== TSN, Translin, Macaca mulatta ==

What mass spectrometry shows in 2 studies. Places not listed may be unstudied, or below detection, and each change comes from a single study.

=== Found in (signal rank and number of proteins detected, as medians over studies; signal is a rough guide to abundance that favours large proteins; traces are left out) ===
ovary — no. 760 of 4400 (1 study)
pituitary gland — no. 1000 of 7200 (1 study)
uterus — no. 970 of 4800 (1 study)
spleen — no. 1200 of 6400 (1 study)
fallopian tube — no. 1200 of 6400 (1 study)
thymus — no. 1500 of 6800 (1 study)
hypothalamus — no. 1500 of 6100 (1 study)
duodenum — no. 1500 of 5900 (1 study)
frontal pole — no. 1500 of 6000 (1 study)
superior temporal gyrus — no. 1600 of 6000 (1 study)
lung — no. 1700 of 6200 (1 study)
supramarginal gyrus — no. 1700 of 6200 (1 study)
pancreas — no. 1600 of 5300 (1 study)
adrenal gland — no. 1900 of 7100 (1 study)
thyroid gland — no. 1700 of 5000 (1 study)
stomach — no. 2000 of 6600 (1 study)
seminal plasma — no. 1000 of 1600 (1 study)
facial skin — no. 1500 of 3400 (1 study)
cecum — no. 2100 of 6500 (1 study)
skin of back — no. 1900 of 5300 (1 study)
ileocecum — no. 2000 of 5300 (1 study)
hippocampus — no. 2100 of 5800 (1 study)
aortic arch — no. 2000 of 4800 (1 study)
liver — no. 2000 of 4900 (1 study)
carotid artery — no. 2000 of 4500 (1 study)
kidney — no. 2300 of 5900 (1 study)
femoral artery — no. 2000 of 3500 (1 study)
femoral vein — no. 1900 of 3300 (1 study)